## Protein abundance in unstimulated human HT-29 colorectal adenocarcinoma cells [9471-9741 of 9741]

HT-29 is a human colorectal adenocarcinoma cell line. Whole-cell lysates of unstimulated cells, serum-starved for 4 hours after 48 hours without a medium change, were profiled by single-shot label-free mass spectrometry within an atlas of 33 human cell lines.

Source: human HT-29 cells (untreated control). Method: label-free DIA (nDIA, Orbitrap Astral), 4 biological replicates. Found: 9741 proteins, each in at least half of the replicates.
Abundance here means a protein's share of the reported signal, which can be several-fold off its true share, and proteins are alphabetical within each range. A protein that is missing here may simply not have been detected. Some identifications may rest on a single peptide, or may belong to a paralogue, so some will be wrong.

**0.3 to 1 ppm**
* ABHD14A – Protein ABHD14A
* ADAT2 – tRNA-specific adenosine deaminase 2
* AFF2 – AF4/FMR2 family member 2
* AGT – Angiotensinogen
* AJM1 – Apical junction component 1 homolog
* AKR1C4 – Aldo-keto reductase family 1 member C4
* ANKRD13C – Ankyrin repeat domain-containing protein 13C
* ASB1 – Ankyrin repeat and SOCS box protein 1
* ASPHD1 – Aspartate beta-hydroxylase domain-containing protein 1
* ATG16L2 – Protein Atg16l2
* ATP23 – Mitochondrial inner membrane protease ATP23 homolog
* ATP8A1 – Phospholipid-transporting ATPase IA
* AZI2 – 5-azacytidine-induced protein 2
* B9D2 – B9 domain-containing protein 2
* BARX2 – Homeobox protein BarH-like 2
* BBS9 – Protein PTHB1
* BCDIN3D – RNA 5'-monophosphate methyltransferase
* BMPR1A – Bone morphogenetic protein receptor type-1A
* BTBD7 – BTB/POZ domain-containing protein 7
* CCDC180 – Coiled-coil domain-containing protein 180
* CCDC88B – Coiled-coil domain-containing protein 88B
* CCND3 – G1/S-specific cyclin-D3
* CCSAP – Centriole, cilia and spindle-associated protein
* CELSR1 – Cadherin EGF LAG seven-pass G-type receptor 1
* CEP128 – Centrosomal protein of 128 kDa
* CFAP300 – Cilia- and flagella-associated protein 300
* CLSTN3 – Calsyntenin-3
* COL7A1 – Collagen alpha-1(VII) chain
* COPZ2 – Coatomer subunit zeta-2
* COX7B – Cytochrome c oxidase subunit 7B, mitochondrial
* CPAP – Centrosomal P4.1-associated protein
* CPEB4 – Cytoplasmic polyadenylation element-binding protein 4
* CRAMP1 – Protein cramped-like
* CRY1 – Cryptochrome-1
* CYP2W1 – Cytochrome P450 2W1
* DAZAP2 – DAZ-associated protein 2
* DBP – D site-binding protein
* DCD – Dermcidin
* DCLRE1C – Protein artemis
* DEPDC1B – DEP domain-containing protein 1B
* DGCR6L – Protein DGCR6L
* DISP2 – Protein dispatched homolog 2
* DLL4 – Delta-like protein 4
* E4F1 – Transcription factor E4F1
* EFHC1 – EF-hand domain-containing protein 1
* ENOX2 – Ecto-NOX disulfide-thiol exchanger 2
* EP400P1 – Putative EP400-like protein
* ETS1 – Protein C-ets-1
* FAHD2B – Oxaloacetate tautomerase FAHD2B, mitochondrial
* FAM117A – Protein FAM117A
* FAM149A – Protein FAM149A
* FEM1A – Protein fem-1 homolog A
* FGFRL1 – Fibroblast growth factor receptor-like 1
* FHDC1 – FH2 domain-containing protein 1
* FUOM – Fucose mutarotase
* GANC – Neutral alpha-glucosidase C
* GAS2L3 – GAS2-like protein 3
* GLB1L – Beta-galactosidase-1-like protein
* GLI4 – Zinc finger protein GLI4
* GLRX2 – Glutaredoxin-2, mitochondrial
* GTDC1 – tRNA-queuosine alpha-mannosyltransferase
* GUCD1 – Protein GUCD1
* HINFP – Histone H4 transcription factor
* HIPK3 – Homeodomain-interacting protein kinase 3
* HIVEP3 – Transcription factor HIVEP3
* HOXA5 – Homeobox protein Hox-A5
* HOXB13 – Homeobox protein Hox-B13
* HS6ST1 – Heparan-sulfate 6-O-sulfotransferase 1
* HYLS1 – Centriolar and ciliogenesis-associated protein HYLS1
* IFNAR1 – Interferon alpha/beta receptor 1
* IPPK – Inositol-pentakisphosphate 2-kinase
* ITPRIPL2 – Inositol 1,4,5-trisphosphate receptor-interacting protein-like 2
* KCTD7 – BTB/POZ domain-containing protein KCTD7
* KLK12 – Kallikrein-12
* KRT84 – Keratin, type II cuticular Hb4
* LBHD1 – LBH domain-containing protein 1
* LIPT1 – Lipoyl amidotransferase LIPT1, mitochondrial
* LOC402624 – C2H2-type domain-containing protein
* LRIG2 – Leucine-rich repeats and immunoglobulin-like domains protein 2
* LZTS3 – Leucine zipper putative tumor suppressor 3
* MALL – MAL-like protein
* MCM9 – DNA helicase MCM9
* MFSD14A – Hippocampus abundant transcript 1 protein
* MKNK2 – MAP kinase-interacting serine/threonine-protein kinase 2
* MOSPD1 – Motile sperm domain-containing protein 1
* MOSPD3 – Motile sperm domain-containing protein 3
* MREG – Melanoregulin
* MTLN – Mitoregulin
* MUC20 – Mucin-20
* MYO1A – Unconventional myosin-Ia
* MYZAP – Myocardial zonula adherens protein
* NAA60 – N-alpha-acetyltransferase 60
* NABP1 – SOSS complex subunit B2
* NAIF1 – Nuclear apoptosis-inducing factor 1
* NAPSA – Napsin-A
* NFE2L1 – Endoplasmic reticulum membrane sensor NFE2L1
* NPHP1 – Nephrocystin-1
* NUDT13 – NAD(P)H pyrophosphatase NUDT13, mitochondrial
* ODC1 – Ornithine decarboxylase
* ORAI2 – Protein orai-2
* OSER1 – Oxidative stress-responsive serine-rich protein 1
* OTX1 – Homeobox protein OTX1
* OTX2 – Homeobox protein OTX2
* OVOL1 – Putative transcription factor Ovo-like 1
* PDP2 – [Pyruvate dehydrogenase [acetyl-transferring]]-phosphatase 2, mitochondrial
* PIGR – Polymeric immunoglobulin receptor
* PIGV – GPI alpha-1,6-mannosyltransferase 2
* PIP5K1B – Phosphatidylinositol 4-phosphate 5-kinase type-1 beta
* PITPNM3 – Membrane-associated phosphatidylinositol transfer protein 3
* PKHD1 – Fibrocystin
* PLEKHH2 – Pleckstrin homology domain-containing family H member 2
* PLEKHN1 – Pleckstrin homology domain-containing family N member 1
* PLK4 – Serine/threonine-protein kinase PLK4
* PODN – Podocan
* POSTN – Periostin
* PTPDC1 – Protein tyrosine phosphatase domain-containing protein 1
* PTPN18 – Tyrosine-protein phosphatase non-receptor type 18
* PWP2 – Periodic tryptophan protein 2 homolog
* RAD54L – DNA repair and recombination protein RAD54-like
* RALGPS1 – Ras-specific guanine nucleotide-releasing factor RalGPS1
* RBM48 – RNA-binding protein 48
* RGPD2 – RANBP2-like and GRIP domain-containing protein 2
* RGS12 – Regulator of G-protein signaling 12
* RNF111 – E3 ubiquitin-protein ligase Arkadia
* RNF115 – E3 ubiquitin-protein ligase RNF115
* RNF135 – E3 ubiquitin-protein ligase RNF135
* RNF145 – RING finger protein 145
* RWDD2A – RWD domain-containing protein 2A
* S100PBP – S100P-binding protein
* SAMD13 – Sterile alpha motif domain-containing protein 13
* SAMD4A – Protein Smaug homolog 1
* SESTD1 – SEC14 domain and spectrin repeat-containing protein 1
* SFI1 – Protein SFI1 homolog
* SLC16A4 – Monocarboxylate transporter 5
* SLC22A5 – Organic cation/carnitine transporter 2
* SLC25A14 – Brain mitochondrial carrier protein 1
* SLC37A1 – Glucose-6-phosphate exchanger SLC37A1
* SLC46A1 – Proton-coupled folate transporter
* SLC4A8 – Electroneutral sodium bicarbonate exchanger 1
* SLC52A3 – Solute carrier family 52, riboflavin transporter, member 3
* SLC6A20 – Sodium- and chloride-dependent transporter XTRP3
* SMAGP – Small cell adhesion glycoprotein
* SNCB – Beta-synuclein
* SNRK – SNF-related serine/threonine-protein kinase
* SOSTDC1 – Sclerostin domain-containing protein 1
* SP4 – Transcription factor Sp4
* SPNS2 – Sphingosine-1-phosphate transporter SPNS2
* SPRING1 – SREBP regulating gene protein
* SPSB3 – SPRY domain-containing SOCS box protein 3
* SRD5A3 – Polyprenal reductase
* SSBP2 – Single-stranded DNA-binding protein 2
* STAB1 – Stabilin-1
* STON2 – Stonin-2
* STXBP5L – Syntaxin-binding protein 5-like
* SYDE2 – Rho GTPase-activating protein SYDE2
* SYTL5 – Synaptotagmin-like protein 5
* TBCCD1 – TBCC domain-containing protein 1
* TBL1Y – F-box-like/WD repeat-containing protein TBL1Y
* TGFA – Protransforming growth factor alpha
* TGIF2 – Homeobox protein TGIF2
* TM4SF1 – Transmembrane 4 L6 family member 1
* TMEM170A – Transmembrane protein 170A
* TMEM9B – Transmembrane protein 9B
* TNFAIP1 – BTB/POZ domain-containing adapter for CUL3-mediated RhoA degradation protein 2
* TOB2 – Protein Tob2
* TP73 – Tumor protein p73
* TPRA1 – Transmembrane protein adipocyte-associated 1
* TRIM68 – E3 ubiquitin-protein ligase TRIM68
* TRIM8 – E3 ubiquitin-protein ligase TRIM8
* TSPAN4 – Tetraspanin-4
* TSPYL4 – Testis-specific Y-encoded-like protein 4
* TTC8 – Tetratricopeptide repeat protein 8
* TUBD1 – Tubulin delta chain
* UBASH3A – Ubiquitin-associated and SH3 domain-containing protein A
* UBXN2A – UBX domain-containing protein 2A
* UHMK1 – Serine/threonine-protein kinase Kist
* USP27X – Ubiquitin carboxyl-terminal hydrolase 27
* USP45 – Ubiquitin carboxyl-terminal hydrolase 45
* USP53 – Ubiquitin carboxyl-terminal hydrolase 53
* UST – Uronyl 2-sulfotransferase
* WBP1L – WW domain binding protein 1-like
* WDR90 – WD repeat-containing protein 90
* WSB1 – WD repeat and SOCS box-containing protein 1
* ZBTB22 – Zinc finger and BTB domain-containing protein 22
* ZBTB7C – Zinc finger and BTB domain-containing protein 7C
* ZBTB8A – Zinc finger and BTB domain-containing protein 8A
* ZC3H6 – Zinc finger CCCH domain-containing protein 6
* ZCCHC2 – Zinc finger CCHC domain-containing protein 2
* ZDHHC8 – Palmitoyltransferase ZDHHC8
* ZGRF1 – 5'-3' DNA helicase ZGRF1
* ZNF17 – Zinc finger protein 17
* ZNF202 – Zinc finger protein 202
* ZNF219 – Zinc finger protein 219
* ZNF239 – Zinc finger protein 239
* ZNF268 – Zinc finger protein 268
* ZNF320 – Zinc finger protein 320
* ZNF343 – Zinc finger protein 343
* ZNF395 – Zinc finger protein 395
* ZNF407 – Zinc finger protein 407
* ZNF408 – Zinc finger protein 408
* ZNF419 – Zinc finger protein 419
* ZNF440 – Zinc finger protein 440
* ZNF470 – Zinc finger protein 470
* ZNF503 – Zinc finger protein 503
* ZNF525 – Zinc finger protein 525
* ZNF572 – Zinc finger protein 572
* ZNF594 – Zinc finger protein 594
* ZNF614 – Zinc finger protein 614
* ZNF664 – Zinc finger protein 664
* ZNF746 – Zinc finger protein 746
* ZNF766 – Zinc finger protein 766
* ZNF792 – Zinc finger protein 792
* ZNF816 – Zinc finger protein 816
* ZSCAN25 – Zinc finger and SCAN domain-containing protein 25
* ZSCAN31 – Zinc finger and SCAN domain-containing protein 31
* ZSWIM3 – Zinc finger SWIM domain-containing protein 3

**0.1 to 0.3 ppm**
* ACOT2 – Acyl-coenzyme A thioesterase 2, mitochondrial
* AMN1 – Protein AMN1 homolog
* ANKRD9 – Ankyrin repeat domain-containing protein 9
* ASIC1 – Acid-sensing ion channel 1
* BAHCC1 – BAH and coiled-coil domain-containing protein 1
* BCAS4 – Breast carcinoma-amplified sequence 4
* BICDL1 – BICD family-like cargo adapter 1
* CEP68 – Centrosomal protein of 68 kDa
* CLDN23 – Claudin-23
* CPEB3 – Cytoplasmic polyadenylation element-binding protein 3
* CREB3L4 – Cyclic AMP-responsive element-binding protein 3-like protein 4
* ETFBKMT – Electron transfer flavoprotein beta subunit lysine methyltransferase
* FAM234B – Protein FAM234B
* FRS3 – Fibroblast growth factor receptor substrate 3
* HMGN3 – High mobility group nucleosome-binding domain-containing protein 3
* INSIG2 – Insulin-induced gene 2 protein
* KIF27 – Kinesin-like protein KIF27
* NUPR1 – Nuclear protein 1
* PCSK7 – Proprotein convertase subtilisin/kexin type 7
* PLA2G6 – 85/88 kDa calcium-independent phospholipase A2
* PPP1R14D – Protein phosphatase 1 regulatory subunit 14D
* PPP1R3F – Protein phosphatase 1 regulatory subunit 3F
* PRODH – Proline dehydrogenase 1, mitochondrial
* RPS6KA6 – Ribosomal protein S6 kinase alpha-6
* RYR1 – Ryanodine receptor 1
* SECTM1 – Secreted and transmembrane protein 1
* SEMA3E – Semaphorin-3E
* SLC23A1 – Solute carrier family 23 member 1
* SLC38A4 – Sodium-coupled neutral amino acid transporter 4
* SLC39A9 – Zinc transporter ZIP9
* TMEM184B – Transmembrane protein 184B
* TRIM23 – E3 ubiquitin-protein ligase TRIM23
* UCP2 – Dicarboxylate carrier SLC25A8
* USPL1 – SUMO-specific isopeptidase USPL1
* ZBTB5 – Zinc finger and BTB domain-containing protein 5
* ZFAT – Zinc finger protein ZFAT
* ZNF112 – Zinc finger protein 112
* ZNF205 – Transcriptional repressor RHIT
* ZNF555 – Zinc finger protein 555
* ZNF616 – Zinc finger protein 616
* ZNF709 – Zinc finger protein 709
* ZNF841 – Zinc finger protein 841

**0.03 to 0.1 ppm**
* CCDC138 – Coiled-coil domain-containing protein 138
* CHRM3 – Muscarinic acetylcholine receptor M3
* EEIG2 – EEIG family member 2
* FMO5 – Flavin-containing monooxygenase 5
* HRNR – Hornerin
* KCTD2 – BTB/POZ domain-containing protein KCTD2
* NMB – Neuromedin-B
* ZFP37 – Zinc finger protein 37 homolog
* ZFP90 – Zinc finger protein 90 homolog
* ZNF513 – Zinc finger protein 513
* ZNF530 – Zinc finger protein 530
* ZNF708 – Zinc finger protein 708

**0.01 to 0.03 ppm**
* CDK20 – Cyclin-dependent kinase 20